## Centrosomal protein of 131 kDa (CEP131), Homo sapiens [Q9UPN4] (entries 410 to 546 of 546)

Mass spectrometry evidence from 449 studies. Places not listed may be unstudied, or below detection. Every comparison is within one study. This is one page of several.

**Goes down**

• acidic pH 6.4 vs pH 7.4, both in hypoxia — human SW1222 colorectal cancer cells — 2.4× (n=3)
• day 60 vs day 40 — intact dorsal forebrain-enriched telencephalic organoids grown from human H9 embryonic stem cells — 1.4× (n=3)
• H2O2 (20 min) vs untreated — chromatin fraction of human U2OS cells — 1.9× (n=4)
• H2O2 (60 min) vs untreated — chromatin fraction of human U2OS cells — 3.7× (n=4)
• TBXT-inhibiting DARPin D4 vs control DARPin E3_5, both with non-targeting sgRNA — human UM-Chor1 chordoma cells expressing Cas9 — 1.6× (n=3)
• 100 mM ethanol for 48 h vs untreated — human VL-17A cells (HepG2 derivative overexpressing alcohol dehydrogenase and CYP2E1) — 2.1× (n=5)
• aging vs control — human WI-38 fibroblast cells — 2.2×

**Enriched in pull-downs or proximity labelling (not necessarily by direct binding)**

• RAF1 catalytic domain-TurboID vs GFP-TurboID, both amino acid starved for 30 min — streptavidin pull-downs of biotinylated proteins from human cells with doxycycline-inducible TurboID fusions — 2× (n=3)
• biotin labeling vs no biotin, both after bafilomycin A1 pretreatment — streptavidin pull-downs from human cells expressing miniTurbo-OPTN-GFP — 5.8× (n=4)
• PIH1D1 BioID vs EGFP BioID, with FBS — streptavidin pull-downs of BioID-labelled proteins from human Flp-In T-REx 293 cells — 2.7× (n=3)
• MIB1-APEX2 vs APEX2-mKate, both uninfected — streptavidin pull-downs of APEX2 proximity-labelled proteins from MIB1 knockout human Hap1 cells stably expressing APEX2 fusion proteins — 70× (n=3)
• ARID1A antibody pull-down vs IgG control — anti-ARID1A co-immunoprecipitations from human HBLAK urothelial cells — quantified only in ARID1A IP (n=3)
• GFP-FIP200 pull-down vs GFP alone, complete medium — GFP-Trap pull-downs from doxycycline-induced human Flp-In T-REx 293 cells — 9.6× (n=3)
• PSMA4-miniTurbo pull-down vs miniTurbo-only control pull-down, both untreated — streptavidin pull-downs of biotinylated proteins from human HEK293 (Flp-In T-REx) cells expressing PSMA4-miniTurbo vs streptavidin pull-downs of biotinylated proteins from human HEK293 (Flp-In T-REx) cells expressing miniTurbo alone — 2.3× (n=4)
• HA-GABARAP-L2 WT pull-down vs HA-only control — anti-HA pull-downs from human HEK293T cells — quantified only in GABARAP-L2 WT (n=3)
• HA-GABARAP-L2 S87/88A pull-down vs HA-only control — anti-HA pull-downs from human HEK293T cells — quantified only in S87/88A (n=3)
• HA-GABARAP-L2 S87/88D pull-down vs HA-only control — anti-HA pull-downs from human HEK293T cells — quantified only in S87/88D (n=3)
• BirA*-LSD1 pull-down vs BirA*-NLS — streptavidin pull-downs from human HEK293T cells transiently expressing BirA* fusion proteins — quantified only in LSD1 bait (n=3)
• HDAC1-BirA* pull-down vs BirA*-NLS — streptavidin pull-downs from human HEK293T cells transiently expressing BirA* fusion proteins — quantified only in HDAC1 bait (n=3)
• BirA*-CoREST1 pull-down vs BirA*-NLS — streptavidin pull-downs from human HEK293T cells transiently expressing BirA* fusion proteins — quantified only in CoREST1 bait (n=3)
• BirA*-PHF21A pull-down vs BirA*-NLS — streptavidin pull-downs from human HEK293T cells transiently expressing BirA* fusion proteins — quantified only in PHF21A bait (n=3)
• N-terminal BirA-PAX3-FOXO1 proximity labelling vs BirA alone — streptavidin pull-downs of biotinylated proteins from human HEK293T cells — 3.1× (n=4)
• C-terminal BirA-PAX3-FOXO1 proximity labelling vs BirA alone — streptavidin pull-downs of biotinylated proteins from human HEK293T cells — 2.7× (n=4)
• FLAG-GABARAPL1 pull-down vs control — anti-FLAG pull-downs from human HEK293T cells — quantified only in GABARAPL1 WT (n=2)
• organic solvent extraction followed by Ti4+-IMAC capture vs total cell lysate — human 293T cells — quantified only in Ti4+-IMAC capture (n=3)
• MAP4K4-BioID2 (C-terminal fusion) pull-down vs BioID2 alone — streptavidin pull-downs of biotinylated proteins from human HEK-293T cells expressing BioID2 — 3.7× (n=3)
• PSMA4-BirA* pull-down vs BirA* alone — streptavidin pull-downs from human HEK293T (Flp-In T-REx 293) cells with tetracycline-induced expression of the biotin ligase BirA*, grown with biotin — 2.7× (n=4)
• PSMC2-BirA* pull-down vs BirA* alone — streptavidin pull-downs from human HEK293T (Flp-In T-REx 293) cells with tetracycline-induced expression of the biotin ligase BirA*, grown with biotin — 5.2× (n=4)
• BioID1-LRRK2 pull-down vs BioID1 tag alone — BioID1 streptavidin pull-downs from human HEK293T cells — 7.3× (n=8)
• BioID2-LRRK2 pull-down vs BioID2 tag alone — BioID2 streptavidin pull-downs from human HEK293T cells — 12× (n=9)
• CP110 pull-down vs no-antibody control — centrosome-bait immunoprecipitates from iPSC-derived human neurons (day 40) — quantified only in CP110 (n=4)
• BirA-TAZ pull-down vs BirA empty — streptavidin BioID pull-downs from human LX-2 hepatic stellate cells — 3× (n=3)
• GFP-GABARAP pull-down vs GFP-3xFLAG alone — anti-GFP pull-downs from human MCF-7 cells expressing doxycycline-induced GFP-tagged proteins — quantified only in GABARAP (n=4)
• GFP-GABARAPL2 pull-down vs GFP-3xFLAG alone — anti-GFP pull-downs from human MCF-7 cells expressing doxycycline-induced GFP-tagged proteins — quantified only in GABARAPL2 (n=4)
• GFP-PRICKLE1 pull-down vs GFP alone — anti-GFP pull-downs from human MDA-MB-231 breast cancer cells stably expressing GFP or GFP-PRICKLE1 — quantified only in GFP-PRICKLE1 (n=2)
• anti-PCGF6 pull-down vs rabbit IgG, DMSO-treated cells — RIME pull-downs from human OCI-Ly7 lymphoma cells — 57× (n=4)
• ARID1A antibody pull-down vs IgG control — anti-ARID1A co-immunoprecipitations from human UROtsa urothelial cells — 37× (n=3)

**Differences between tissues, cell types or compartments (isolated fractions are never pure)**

• FOXJ1-positive vs FOXJ1-negative epithelium — laser-microdissected epithelial cells from human fallopian tube lesions and high-grade serous carcinoma — 2.1× higher (n=25)
• fibroblastic foci vs IPF alveoli — laser-capture microdissected formalin-fixed lung tissue from humans — 5.8× higher (n=12)
• fibroblasts vs iPSCs — Homo sapiens — 1.4× lower (n=3)
• microsomes vs cell lysate — human HEK293T cells expressing cleavable epitope-tagged REEP5 — 1.4× higher (n=3)
• microsomes vs cell lysate — human HEK293T cells expressing cleavable epitope-tagged SEC61b — 1.4× higher (n=3)
• HepG2 cells vs PH5CH hepatocytes — Homo sapiens — 1.6× higher (n=3)
• HLE cells vs PH5CH hepatocytes — Homo sapiens — 3.9× higher (n=3)
• KURAMOCHI vs CAOV3 cells — Homo sapiens — 7.7× lower (n=6)
• RKO cells vs iPSCs — Homo sapiens — 1.5× lower (n=3)
• skull vs pelvis — Homo sapiens — 3.2× higher (n=15)

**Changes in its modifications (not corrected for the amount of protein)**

• S105 phosphorylation (Q9UPN4): CT45 siRNA vs control siRNA, untreated — human 59M ovarian cancer cells — 1.7× lower (n=4)
• S105 phosphorylation (Q9UPN4): SARS-CoV-2 infection (24 h) vs mock — human A549-ACE2 cells — 30× lower (n=3)
• S105 phosphorylation (Q9UPN4): orthochromatic stage vs polychromatophilic stage — FACS-sorted erythroid cells from in vitro differentiation of human CD34+ hematopoietic stem and progenitor cells — 5.9× lower (n=4)
• S105 phosphorylation (Q9UPN4): Salmonella infection (30 min) vs uninfected — human HCT116 cells — 2.5× lower (n=3)
• S105 phosphorylation (Q9UPN4): Salmonella infection (2 h) vs uninfected — human HCT116 cells — 1.9× lower (n=3)
• S105 phosphorylation (Q9UPN4): cisplatin for 24 h vs untreated, V5-CT45 cells — human OVCAR5 ovarian cancer cells — 1.6× higher (n=4)
• S105 phosphorylation (Q9UPN4): copanlisib (24 h) vs vehicle control (24 h) — human pancreatic ductal adenocarcinoma cells — 2.5× lower (n=3)
• S105 phosphorylation (Q9UPN4): copanlisib plus subasumstat (24 h) vs vehicle control (24 h) — human pancreatic ductal adenocarcinoma cells — 1.7× lower (n=3)
• S105 phosphorylation (Q9UPN4): USP7 inhibitor (2 h) vs untreated — human retinal pigment epithelial cells — 1.4× lower (n=3)
• S105 phosphorylation (Q9UPN4): okadaic acid vs untreated — human retinal pigment epithelial cells — 1.6× lower (n=3)
• S114 phosphorylation (Q9UPN4): 30 min anti-IgM stimulation vs unstimulated, both with DMSO solvent — human BL-2 Burkitt lymphoma cells — 2.3× higher (n=2)
• S114 phosphorylation (Q9UPN4): CRP-XL (10 µg/ml, 5 min) vs resting — washed blood platelets from healthy adult volunteers — 4.5× higher (n=5)
• S114 phosphorylation (Q9UPN4): 10% serum (10 min) vs untreated — human BT-474 cells — 2.8× higher (n=4)
• S114 phosphorylation (Q9UPN4): 10% serum (10 min) vs untreated — human cardiac myocytes (HCM) in culture — 2.8× higher (n=4)
• S114 phosphorylation (Q9UPN4): 10% serum (10 min) vs untreated — human DLD-1 cells — 3.7× higher (n=4)
• S114 phosphorylation (Q9UPN4): MRTX1257 (24 h) vs DMSO — human NCI-H358 lung cancer cells — 2× lower (n=4)
• S114 phosphorylation (Q9UPN4): MRTX1257 (72 h) vs DMSO — human NCI-H358 lung cancer cells — 1.6× lower (n=4)
• S114 phosphorylation (Q9UPN4): 10% serum (10 min) vs untreated — human HepG2 cells — 2.7× higher (n=4)
• S114 phosphorylation (Q9UPN4): EGF 5 nM (10 min) vs unstimulated in TAMR cells — human MCF7 breast cancer cells — 18× higher (n=3)
• S114 phosphorylation (Q9UPN4): 10% serum (10 min) vs untreated — human MIA PaCa-2 cells — 2.4× higher (n=4)
• S114 phosphorylation (Q9UPN4): 10% serum (10 min) vs untreated — human ML-1 cells — 4.9× higher (n=4)
• S114 phosphorylation (Q9UPN4): vvDD-IL2 vaccinia virus infection vs mock — human PANC-1 pancreatic carcinoma cells — 1.4× higher (n=4)
• S120 phosphorylation (Q9UPN4): 30 min anti-IgM stimulation vs unstimulated, both with DMSO solvent — human BL-2 Burkitt lymphoma cells — 1.4× higher (n=2)
• S120 phosphorylation (Q9UPN4): 10% serum (10 min) vs untreated — human DLD-1 cells — 6.4× lower (n=4)
• S120 phosphorylation (Q9UPN4): 10% serum (10 min) vs untreated — human HaCaT cells — 4.1× lower (n=4)
• S120 phosphorylation (Q9UPN4): 10% serum (10 min) vs untreated — human ML-1 cells — 4.9× lower (n=4)
• S120 phosphorylation (Q9UPN4): vvDD-IL2 vaccinia virus infection vs mock — human PANC-1 pancreatic carcinoma cells — 1.6× lower (n=4)
• S14 phosphorylation (Q9UPN4): MRTX1257 (24 h) vs DMSO — human NCI-H358 lung cancer cells — 1.4× lower (n=4)
• S146 phosphorylation (Q9UPN4): 10% serum (10 min) vs untreated — human BT-474 cells — 2.2× lower (n=4)
• S146 phosphorylation (Q9UPN4): 10% serum (10 min) vs untreated — human cardiac myocytes (HCM) in culture — 6.9× lower (n=4)
• S146 phosphorylation (Q9UPN4): 10% serum (10 min) vs untreated — human HaCaT cells — 12× lower (n=4)
• S150 phosphorylation (Q9UPN4): MRTX1257 (24 h) vs DMSO — human MIA PaCa-2 pancreatic cancer cells — 1.6× lower (n=4)
• S150 phosphorylation (Q9UPN4): vvDD-IL2 vaccinia virus infection vs mock — human PANC-1 pancreatic carcinoma cells — 1.6× lower (n=4)
• S150 phosphorylation (Q9UPN4): 4 days vs 0 min of differentiation — human pluripotent stem cells differentiating into cerebral organoids — 2× lower (n=4)
• S150 phosphorylation (Q9UPN4): 8 days vs 0 min of differentiation — human pluripotent stem cells differentiating into cerebral organoids — 1.6× lower (n=4)
• S308 phosphorylation (Q9UPN4): vvDD-IL2 vaccinia virus infection vs mock — human PANC-1 pancreatic carcinoma cells — 1.9× higher (n=4)
• S35 phosphorylation (Q9UPN4): LB-100 (4 µM, 12 h) vs untreated — human SW-480 colorectal adenocarcinoma cells — 2.6× higher (n=4)
• S381 phosphorylation (Q9UPN4): cisplatin for 24 h vs untreated, V5 control cells — human OVCAR5 ovarian cancer cells — 1.8× lower (n=4)
• S381 phosphorylation (Q9UPN4): USP7 inhibitor (2 h) vs untreated — human retinal pigment epithelial cells — 1.4× lower (n=3)
• S381 phosphorylation (Q9UPN4): USP7 inhibitor (4 h) vs untreated — human retinal pigment epithelial cells — 1.4× lower (n=2)
• S381 phosphorylation (Q9UPN4): okadaic acid vs untreated — human retinal pigment epithelial cells — 1.5× lower (n=3)
• S381 phosphorylation (Q9UPN4): SCF (30 min) vs untreated — human skin-derived mast cells cultured from skin — 1.5× lower (n=3)
• S381 phosphorylation (Q9UPN4): SCF (30 min) vs untreated — human skin-derived mast cells cultured from foreskin tissue — 1.5× lower (n=3)
• S381 phosphorylation (Q9UPN4): LB-100 (4 µM, 12 h) vs untreated — human SW-480 colorectal adenocarcinoma cells — 1.6× lower (n=4)
• S417 phosphorylation (Q9UPN4): 10% serum (10 min) vs untreated — human ML-1 cells — 4.9× lower (n=4)
• S47 phosphorylation (Q9UPN4): hypoxia and glucose deprivation vs normoxia and glucose-replete — human 5637 bladder cancer cells — 3.2× higher (n=3)
• S47 phosphorylation (Q9UPN4): SARS-CoV-2 infection (24 h) vs mock — human A549-ACE2 cells — 1.7× higher (n=3)
• S47 phosphorylation (Q9UPN4): 10% serum (10 min) vs untreated — human BT-474 cells — 1.6× lower (n=4)
• S47 phosphorylation (Q9UPN4): 10% serum (10 min) vs untreated — human cardiac myocytes (HCM) in culture — 1.6× higher (n=4)
• S47 phosphorylation (Q9UPN4): VEGFA (5 min) vs untreated — human coronary artery endothelial cells in culture — 2.1× higher (n=4)
• S47 phosphorylation (Q9UPN4): VEGFA (15 min) vs untreated — human coronary artery endothelial cells in culture — 3.9× higher (n=4)
• S47 phosphorylation (Q9UPN4): 10% serum (10 min) vs untreated — human DLD-1 cells — 1.7× higher (n=4)
• S47 phosphorylation (Q9UPN4): 10% serum (10 min) vs untreated — human HaCaT cells — 2.7× higher (n=4)
• S47 phosphorylation (Q9UPN4): Salmonella infection (30 min) vs uninfected — human HCT116 cells — 2.2× higher (n=3)
• S47 phosphorylation (Q9UPN4): Salmonella infection (2 h) vs uninfected — human HCT116 cells — 2× higher (n=3)
• S47 phosphorylation (Q9UPN4): 10% serum (10 min) vs untreated — human ML-1 cells — 2.7× higher (n=4)
• S47 phosphorylation (Q9UPN4): cisplatin for 24 h vs untreated, V5-CT45 cells — human OVCAR5 ovarian cancer cells — 2.6× lower (n=4)
• S47 phosphorylation (Q9UPN4): DYRK1A(WT)-SFB overexpression vs parental — human RPE-1 retinal pigment epithelial cells — 2.4× lower (n=4)
• S47 phosphorylation (Q9UPN4): kinase-dead DYRK1A(K188R)-SFB vs wild-type DYRK1A-SFB overexpression — human RPE-1 retinal pigment epithelial cells — 2.1× higher (n=4)
• S52 phosphorylation (Q9UPN4): vvDD-IL2 vaccinia virus infection vs mock — human PANC-1 pancreatic carcinoma cells — 1.3× lower (n=4)
• S731 phosphorylation (Q9UPN4): CRP-XL (10 µg/ml, 5 min) vs resting — washed blood platelets from healthy adult volunteers — 7.1× higher (n=5)
• S731 phosphorylation (Q9UPN4): 10% serum (10 min) vs untreated — human cardiac myocytes (HCM) in culture — 13× higher (n=4)
• S731 phosphorylation (Q9UPN4): 10% serum (10 min) vs untreated — human DLD-1 cells — 3.3× higher (n=4)
• S731 phosphorylation (Q9UPN4): 10% serum (10 min) vs untreated — human ML-1 cells — 2.7× higher (n=4)
• S76 phosphorylation (Q9UPN4): 10% serum (10 min) vs untreated — human cardiac myocytes (HCM) in culture — 93× lower (n=4)
• S76 phosphorylation (Q9UPN4): DYRK1A(WT)-SFB overexpression vs parental — human RPE-1 retinal pigment epithelial cells — 2.1× lower (n=4)
• S76 phosphorylation (Q9UPN4): kinase-dead DYRK1A(K188R)-SFB vs wild-type DYRK1A-SFB overexpression — human RPE-1 retinal pigment epithelial cells — 1.7× higher (n=4)
• S78 phosphorylation (Q9UPN4): HBSS starvation (1 h) vs fed DMEM — human A549 cells — 1.9× higher (n=6)
• S78 phosphorylation (Q9UPN4): activation for 6 h vs unstimulated — human Jurkat T cells — 1.6× lower (n=3)
• S78 phosphorylation (Q9UPN4): 10% serum (10 min) vs untreated — human ML-1 cells — 1.8× higher (n=4)
• S78 phosphorylation (Q9UPN4): DYRK1A(WT)-SFB overexpression vs parental — human RPE-1 retinal pigment epithelial cells — 1.8× lower (n=4)
• S78 phosphorylation (Q9UPN4): kinase-dead DYRK1A(K188R)-SFB vs wild-type DYRK1A-SFB overexpression — human RPE-1 retinal pigment epithelial cells — 1.5× higher (n=4)
• S798 phosphorylation (Q9UPN4): 30 min anti-IgM stimulation vs unstimulated, both with DMSO solvent — human BL-2 Burkitt lymphoma cells — 1.6× higher (n=2)
• S798 phosphorylation (Q9UPN4): 10% serum (10 min) vs untreated — human ML-1 cells — 2.4× higher (n=4)
• S87 phosphorylation (Q9UPN4): CRP-XL (10 µg/ml, 5 min) vs resting — washed blood platelets from healthy adult volunteers — 1.4× lower (n=5)
• S87 phosphorylation (Q9UPN4): vvDD-IL2 vaccinia virus infection vs mock — human PANC-1 pancreatic carcinoma cells — 1.4× higher (n=4)
• S89 phosphorylation (Q9UPN4): 10% serum (10 min) vs untreated — human DLD-1 cells — 370× lower (n=4)
• S89 phosphorylation (Q9UPN4): Salmonella infection (30 min) vs uninfected — human HCT116 cells — 2.4× lower (n=3)
• S89 phosphorylation (Q9UPN4): 10% serum (10 min) vs untreated — human ML-1 cells — 1100× lower (n=4)
• S89 phosphorylation (Q9UPN4): USP7 inhibitor (4 h) vs untreated — human retinal pigment epithelial cells — 1.3× lower (n=2)
• S89 phosphorylation (Q9UPN4): okadaic acid vs untreated — human retinal pigment epithelial cells — 1.6× lower (n=3)
• S89 phosphorylation (Q9UPN4): 4 days vs 0 min of differentiation — human pluripotent stem cells differentiating into cerebral organoids — 1.4× higher (n=4)
• S89 phosphorylation (Q9UPN4): 8 days vs 0 min of differentiation — human pluripotent stem cells differentiating into cerebral organoids — 1.5× higher (n=4)
• S89 phosphorylation (Q9UPN4): MRTX1257 (24 h) vs DMSO — human SW837 colorectal cancer cells — 1.4× higher (n=4)
• T137 phosphorylation (Q9UPN4): 10% serum (10 min) vs untreated — human cardiac myocytes (HCM) in culture — 2× lower (n=4)
• T137 phosphorylation (Q9UPN4): 10% serum (10 min) vs untreated — human HaCaT cells — 6.8× higher (n=4)
• T522 phosphorylation (Q9UPN4): DYRK1A(WT)-SFB overexpression vs parental — human RPE-1 retinal pigment epithelial cells — 2.3× lower (n=4)
• T522 phosphorylation (Q9UPN4): kinase-dead DYRK1A(K188R)-SFB vs wild-type DYRK1A-SFB overexpression — human RPE-1 retinal pigment epithelial cells — 2.2× higher (n=4)
• T93 phosphorylation (Q9UPN4): brigatinib (2.5 µM, 24 h) vs untreated — human OVCAR-8 ovarian cancer cells — 1.6× higher (n=3)
• T96 phosphorylation (Q9UPN4): 10% serum (10 min) vs untreated — human HaCaT cells — 2.8× lower (n=4)